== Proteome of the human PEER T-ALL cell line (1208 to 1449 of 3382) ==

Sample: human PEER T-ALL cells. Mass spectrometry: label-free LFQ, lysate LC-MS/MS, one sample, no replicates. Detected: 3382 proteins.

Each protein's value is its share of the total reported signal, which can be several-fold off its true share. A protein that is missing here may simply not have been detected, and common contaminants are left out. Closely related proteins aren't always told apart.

  JPT2 (Jupiter microtubule associated homolog 2)  92 ppm
  GRAP2 (GRB2-related adapter protein 2)  92 ppm
  PRKRA (Interferon-inducible double-stranded RNA-dependent protein kinase activator A)  92 ppm
  NEDD4 (E3 ubiquitin-protein ligase NEDD4)  92 ppm
  PBRM1 (Protein polybromo-1)  92 ppm
  IPO4 (Importin-4)  92 ppm
  CENPV (Centromere protein V)  92 ppm
  PPT1 (Palmitoyl-protein thioesterase 1)  91 ppm
  SEPHS1 (Selenide, water dikinase 1)  91 ppm
  UBE2M (NEDD8-conjugating enzyme Ubc12)  91 ppm
  BPNT1 (3'(2'),5'-bisphosphate nucleotidase 1)  91 ppm
  LARP1/LARP1B (La-related protein 1)  91 ppm
  CPOX (Oxygen-dependent coproporphyrinogen-III oxidase, mitochondrial)  91 ppm
  IK (Protein Red)  91 ppm
  PLEC (Plectin)  90 ppm
  SF3A2 (Splicing factor 3A subunit 2)  90 ppm
  LAP3 (Cytosol aminopeptidase)  90 ppm
  DHX30 (ATP-dependent RNA helicase DHX30)  90 ppm
  PACSIN2 (Protein kinase C and casein kinase substrate in neurons protein 2)  90 ppm
  GPS1 (COP9 signalosome complex subunit 1)  90 ppm
  PREP (Prolyl endopeptidase)  90 ppm
  RAD21/RAD21L1 (Double-strand-break repair protein rad21 homolog)  89 ppm
  BRIX1 (Ribosome biogenesis protein BRX1 homolog)  89 ppm
  DTYMK (Thymidylate kinase)  89 ppm
  OPA1 (Dynamin-like GTPase OPA1, mitochondrial)  89 ppm
  MCCC2 (Methylcrotonoyl-CoA carboxylase beta chain, mitochondrial)  89 ppm
  MCMBP (Mini-chromosome maintenance complex-binding protein)  89 ppm
  SCFD1 (Sec1 family domain-containing protein 1)  89 ppm
  BZW1 (eIF5-mimic protein 2)  89 ppm
  ATPAF1 (ATP synthase mitochondrial F1 complex assembly factor 1)  88 ppm
  M6PR (Cation-dependent mannose-6-phosphate receptor)  88 ppm
  HNRNPLL (Heterogeneous nuclear ribonucleoprotein L-like)  88 ppm
  ENO2 (Gamma-enolase)  88 ppm
  GRWD1 (Glutamate-rich WD repeat-containing protein 1)  88 ppm
  GLG1 (Golgi apparatus protein 1)  88 ppm
  SCAMP3 (Secretory carrier-associated membrane protein 3)  88 ppm
  SRPRB (Signal recognition particle receptor subunit beta)  88 ppm
  MCTS1 (Malignant T-cell-amplified sequence 1)  88 ppm
  LAMP1 (Lysosome-associated membrane glycoprotein 1)  87 ppm
  RPL39P5/RPL39 (Putative ribosomal protein eL39-like 5)  87 ppm
  SMS (Spermine synthase)  87 ppm
  ATL3 (Atlastin-3)  87 ppm
  TIMM44 (Mitochondrial import inner membrane translocase subunit TIM44)  87 ppm
  GNG2 (Guanine nucleotide-binding protein G(I)/G(S)/G(O) subunit gamma-2)  87 ppm
  HLA-C (HLA class I histocompatibility antigen, C alpha chain)  87 ppm
  PPP2R5D (Serine/threonine-protein phosphatase 2A 56 kDa regulatory subunit delta isoform)  87 ppm
  DNAJB11 (DnaJ homolog subfamily B member 11)  87 ppm
  GIMAP4 (GTPase IMAP family member 4)  87 ppm
  FAM162A (Protein FAM162A)  86 ppm
  GNAI3/GNAO1/GNAT1/… (Guanine nucleotide-binding protein G(i) subunit alpha-3)  86 ppm
  ICAM3 (Intercellular adhesion molecule 3)  86 ppm
  RAB21 (Ras-related protein Rab-21)  86 ppm
  BAG2 (BAG family molecular chaperone regulator 2)  86 ppm
  ASF1A (Histone chaperone ASF1A)  86 ppm
  NCBP1 (Nuclear cap-binding protein subunit 1)  86 ppm
  CMPK2 (UMP-CMP kinase 2, mitochondrial)  86 ppm
  USP39 (Ubiquitin carboxyl-terminal hydrolase 39)  86 ppm
  PPAT (Amidophosphoribosyltransferase)  86 ppm
  CD59 (CD59 glycoprotein)  85 ppm
  LCP2 (Lymphocyte cytosolic protein 2)  85 ppm
  UBQLN4 (Ubiquilin-4)  85 ppm
  COX7A2 (Cytochrome c oxidase subunit 7A2, mitochondrial)  85 ppm
  HMGN1 (Non-histone chromosomal protein HMG-14)  85 ppm
  NXF1 (Nuclear RNA export factor 1)  84 ppm
  PDCD11 (Protein RRP5 homolog)  84 ppm
  TFG (Protein TFG)  84 ppm
  UBE2O ((E3-independent) E2 ubiquitin-conjugating enzyme)  84 ppm
  ALDH7A1 (Alpha-aminoadipic semialdehyde dehydrogenase)  84 ppm
  MAPRE2 (Microtubule-associated protein RP/EB family member 2)  84 ppm
  PPP2R1B (Serine/threonine-protein phosphatase 2A 65 kDa regulatory subunit A beta isoform)  84 ppm
  THOP1 (Thimet oligopeptidase)  84 ppm
  CLUH/PCDHAC2 (Clustered mitochondria protein homolog)  84 ppm
  SRRM1 (Serine/arginine repetitive matrix protein 1)  84 ppm
  SEH1L (Nucleoporin SEH1)  83 ppm
  NDUFB10 (NADH dehydrogenase [ubiquinone] 1 beta subcomplex subunit 10)  83 ppm
  HELLS (Lymphoid-specific helicase)  83 ppm
  PGRMC1 (Membrane-associated progesterone receptor component 1)  82 ppm
  ATP5MG (ATP synthase F(0) complex subunit g, mitochondrial)  82 ppm
  GALK1 (Galactokinase)  82 ppm
  DDX50 (ATP-dependent RNA helicase DDX50)  82 ppm
  SMNDC1 (Survival of motor neuron-related-splicing factor 30)  81 ppm
  UCHL3 (Ubiquitin carboxyl-terminal hydrolase isozyme L3)  81 ppm
  MTAP (S-methyl-5'-thioadenosine phosphorylase)  81 ppm
  VASP (Vasodilator-stimulated phosphoprotein)  81 ppm
  CD5 (T-cell surface glycoprotein CD5)  81 ppm
  CELF1 (CUGBP Elav-like family member 1)  81 ppm
  NCAPG (Condensin complex subunit 3)  81 ppm
  HDGFL2 (Hepatoma-derived growth factor-related protein 2)  81 ppm
  PAFAH1B2 (Platelet-activating factor acetylhydrolase IB subunit alpha2)  81 ppm
  KIF15 (Kinesin-like protein KIF15)  81 ppm
  FASTKD2 (FAST kinase domain-containing protein 2, mitochondrial)  81 ppm
  NUP133 (Nuclear pore complex protein Nup133)  80 ppm
  HBS1L (HBS1-like protein)  80 ppm
  KIF2A/KIF2B (Kinesin-like protein KIF2A)  80 ppm
  GSTM1/GSTM4 (Glutathione S-transferase Mu 1)  80 ppm
  PLPBP (Pyridoxal phosphate homeostasis protein)  80 ppm
  CTBP1 (C-terminal-binding protein 1)  80 ppm
  RCN2 (Reticulocalbin-2)  80 ppm
  NOMO2/NOMO3 (BOS complex subunit NOMO2)  80 ppm
  UBA5 (Ubiquitin-like modifier-activating enzyme 5)  80 ppm
  FRG1 (Protein FRG1)  80 ppm
  TMEM33 (Transmembrane protein 33)  80 ppm
  GRK2 (Beta-adrenergic receptor kinase 1)  79 ppm
  KLC1 (Kinesin light chain 1)  79 ppm
  ITPA (Inosine triphosphate pyrophosphatase)  79 ppm
  POLA1 (DNA polymerase alpha catalytic subunit)  79 ppm
  RPIA (Ribose-5-phosphate isomerase)  79 ppm
  NAE1 (NEDD8-activating enzyme E1 regulatory subunit)  79 ppm
  GTF2F2 (General transcription factor IIF subunit 2)  79 ppm
  IDH3B (Isocitrate dehydrogenase [NAD] subunit beta, mitochondrial)  79 ppm
  AASDHPPT (L-aminoadipate-semialdehyde dehydrogenase-phosphopantetheinyl transferase)  79 ppm
  CARM1 (Histone-arginine methyltransferase CARM1)  79 ppm
  MRTO4 (mRNA turnover protein 4 homolog)  79 ppm
  ADNP (Activity-dependent neuroprotector homeobox protein)  78 ppm
  PITRM1 (Presequence protease, mitochondrial)  78 ppm
  ERG (Transcriptional regulator ERG)  78 ppm
  MESD (LRP chaperone MESD)  78 ppm
  PITHD1 (PITH domain-containing protein 1)  78 ppm
  PCLAF (PCNA-associated factor)  78 ppm
  PSMD9 (26S proteasome non-ATPase regulatory subunit 9)  78 ppm
  UFC1 (Ubiquitin-fold modifier-conjugating enzyme 1)  78 ppm
  LGALS9/LGALS9B/LGALS9C (Galectin-9)  78 ppm
  ELOVL5 (Very long chain fatty acid elongase 5)  78 ppm
  ATP2B4 (Plasma membrane calcium-transporting ATPase 4)  77 ppm
  LSM14A (Protein LSM14 homolog A)  77 ppm
  BCL11B (B-cell lymphoma/leukemia 11B)  77 ppm
  RTN3 (Reticulon-3)  77 ppm
  APMAP (Adipocyte plasma membrane-associated protein)  77 ppm
  PRPF4 (U4/U6 small nuclear ribonucleoprotein Prp4)  77 ppm
  TCOF1 (Treacle protein)  77 ppm
  RPS6KA3/RPS6KA6/MAST3/… (Ribosomal protein S6 kinase alpha-3)  77 ppm
  OGDH (2-oxoglutarate dehydrogenase complex component E1)  77 ppm
  NUP160 (Nuclear pore complex protein Nup160)  77 ppm
  TSNAX (Translin-associated protein X)  77 ppm
  PPP6C (Serine/threonine-protein phosphatase 6 catalytic subunit)  76 ppm
  GNAS (Guanine nucleotide-binding protein G(s) subunit alpha isoforms short)  76 ppm
  NUP54 (Nucleoporin p54)  76 ppm
  SATB1/SATB2 (DNA-binding protein SATB1)  76 ppm
  UBR7 (Putative E3 ubiquitin-protein ligase UBR7)  76 ppm
  GRHPR (Glyoxylate reductase/hydroxypyruvate reductase)  76 ppm
  NUP153 (Nuclear pore complex protein Nup153)  76 ppm
  TXLNA (Alpha-taxilin)  76 ppm
  ERP44 (Endoplasmic reticulum resident protein 44)  76 ppm
  ITGA4 (Integrin alpha-4)  75 ppm
  CSTF1 (Cleavage stimulation factor subunit 1)  75 ppm
  GATAD2A (Transcriptional repressor p66-alpha)  75 ppm
  NUP214 (Nuclear pore complex protein Nup214)  75 ppm
  MRPL1 (Large ribosomal subunit protein uL1m)  75 ppm
  SF3B4 (Splicing factor 3B subunit 4)  75 ppm
  CD2AP (CD2-associated protein)  75 ppm
  FLII (Protein flightless-1 homolog)  75 ppm
  MYDGF (Myeloid-derived growth factor)  74 ppm
  RPRD1B (Regulation of nuclear pre-mRNA domain-containing protein 1B)  74 ppm
  RFC1 (Replication factor C subunit 1)  74 ppm
  PSMB7 (Proteasome subunit beta type-7)  74 ppm
  PPP6R1 (Serine/threonine-protein phosphatase 6 regulatory subunit 1)  74 ppm
  DNPH1 (5-hydroxymethyl-dUMP N-hydrolase)  74 ppm
  NUDCD1 (NudC domain-containing protein 1)  74 ppm
  MLEC (Malectin)  74 ppm
  RANBP3 (Ran-binding protein 3)  74 ppm
  TBCB (Tubulin-folding cofactor B)  74 ppm
  MGMT (Methylated-DNA--protein-cysteine methyltransferase)  74 ppm
  SDF2L1 (Stromal cell-derived factor 2-like protein 1)  74 ppm
  PSMG1 (Proteasome assembly chaperone 1)  74 ppm
  TOR1AIP1 (Torsin-1A-interacting protein 1)  73 ppm
  GORASP2 (Golgi reassembly-stacking protein 2)  73 ppm
  EBP (3-beta-hydroxysteroid-Delta(8),Delta(7)-isomerase)  73 ppm
  PTPN1 (Tyrosine-protein phosphatase non-receptor type 1)  73 ppm
  MAP2K1 (Dual specificity mitogen-activated protein kinase kinase 1)  73 ppm
  CPSF7 (Cleavage and polyadenylation specificity factor subunit 7)  73 ppm
  RDH11 (Retinol dehydrogenase 11)  73 ppm
  PDAP1 (28 kDa heat- and acid-stable phosphoprotein)  73 ppm
  BID (BH3-interacting domain death agonist)  73 ppm
  DDX47 (Probable ATP-dependent RNA helicase DDX47)  73 ppm
  IL16 (Pro-interleukin-16)  72 ppm
  DHFR/DHFR2 (Dihydrofolate reductase)  72 ppm
  TMED9 (Transmembrane emp24 domain-containing protein 9)  72 ppm
  SEC23IP (SEC23-interacting protein)  72 ppm
  YBX3 (Y-box-binding protein 3)  72 ppm
  USP9X/USP9Y (Ubiquitin carboxyl-terminal hydrolase 9X)  72 ppm
  UNC45A (Protein unc-45 homolog A)  72 ppm
  AP2M1 (AP-2 complex subunit mu)  72 ppm
  NMT1 (Glycylpeptide N-tetradecanoyltransferase 1)  72 ppm
  PBK (Lymphokine-activated killer T-cell-originated protein kinase)  72 ppm
  MTHFD1L (Monofunctional C1-tetrahydrofolate synthase, mitochondrial)  71 ppm
  MRPS22 (Small ribosomal subunit protein mS22)  71 ppm
  PRP4K (Serine/threonine-protein kinase PRP4 homolog)  71 ppm
  SEC61A1/SEC61A2 (Protein transport protein Sec61 subunit alpha isoform 1)  71 ppm
  PRKCB (Protein kinase C beta type)  70 ppm
  NUP43 (Nucleoporin Nup43)  70 ppm
  CKS1B (Cyclin-dependent kinases regulatory subunit 1)  70 ppm
  MDC1 (Mediator of DNA damage checkpoint protein 1)  70 ppm
  GAMT (Guanidinoacetate N-methyltransferase)  70 ppm
  SNX6/SNX32 (Sorting nexin-6)  70 ppm
  IDE (Insulin-degrading enzyme)  70 ppm
  GATD3 (Glutamine amidotransferase-like class 1 domain-containing protein 3, mitochondrial)  70 ppm
  ATOX1 (Copper transport protein ATOX1)  69 ppm
  BLVRA (Biliverdin reductase A)  69 ppm
  BZW2 (eIF5-mimic protein 1)  69 ppm
  MSI2 (RNA-binding protein Musashi homolog 2)  69 ppm
  PFDN1 (Prefoldin subunit 1)  69 ppm
  BCAS2 (Pre-mRNA-splicing factor SPF27)  69 ppm
  PPP1R7 (Protein phosphatase 1 regulatory subunit 7)  69 ppm
  POLR2H (DNA-directed RNA polymerases I, II, and III subunit RPABC3)  69 ppm
  HTATSF1 (17S U2 SnRNP complex component HTATSF1)  68 ppm
  NPM3 (Nucleoplasmin-3)  68 ppm
  SH3KBP1 (SH3 domain-containing kinase-binding protein 1)  68 ppm
  SNRPB2 (U2 small nuclear ribonucleoprotein B'')  68 ppm
  KPNA3 (Importin subunit alpha-4)  68 ppm
  NDRG1 (Protein NDRG1)  68 ppm
  PMPCA (Mitochondrial-processing peptidase subunit alpha)  68 ppm
  ZMPSTE24 (CAAX prenyl protease 1 homolog)  68 ppm
  PDCD10 (Programmed cell death protein 10)  68 ppm
  WAS (Actin nucleation-promoting factor WAS)  68 ppm
  PLAA (Phospholipase A-2-activating protein)  68 ppm
  GFM1 (Elongation factor G, mitochondrial)  68 ppm
  PCNP (PEST proteolytic signal-containing nuclear protein)  67 ppm
  CIAO1 (Probable cytosolic iron-sulfur protein assembly protein CIAO1)  67 ppm
  OSGEP (tRNA N6-adenosine threonylcarbamoyltransferase)  67 ppm
  STAG2/STAG3 (Cohesin subunit SA-2)  67 ppm
  KIFC1 (Kinesin-like protein KIFC1)  67 ppm
  MMS19 (MMS19 nucleotide excision repair protein homolog)  67 ppm
  ADI1 (Acireductone dioxygenase)  67 ppm
  CRYZ (Quinone oxidoreductase)  67 ppm
  GPX4 (Phospholipid hydroperoxide glutathione peroxidase GPX4)  67 ppm
  LYPLA1 (Acyl-protein thioesterase 1)  67 ppm
  VAV1 (Proto-oncogene vav)  67 ppm
  AP1G1 (AP-1 complex subunit gamma-1)  67 ppm
  ARF6 (ADP-ribosylation factor 6)  67 ppm
  NUP107 (Nuclear pore complex protein Nup107)  67 ppm
  DPF2/DPF1/KAT6B (Zinc finger protein ubi-d4)  67 ppm
  ATAD2 (ATPase family AAA domain-containing protein 2)  67 ppm
  UBE2T (Ubiquitin-conjugating enzyme E2 T)  66 ppm
  USP15 (Ubiquitin carboxyl-terminal hydrolase 15)  66 ppm
  APPL1 (DCC-interacting protein 13-alpha)  66 ppm
  IGLL1 (Immunoglobulin lambda-like polypeptide 1)  66 ppm
  ARHGAP1 (Rho GTPase-activating protein 1)  66 ppm
  EFHD2/EFHD1 (EF-hand domain-containing protein D2)  66 ppm
  ATP5MK (ATP synthase F(0) complex subunit k, mitochondrial)  66 ppm
  TUBG1/TUBG2 (Tubulin gamma-1 chain)  66 ppm
  ARF4 (ADP-ribosylation factor 4)  66 ppm
  GNPDA1 (Glucosamine-6-phosphate deaminase 1)  66 ppm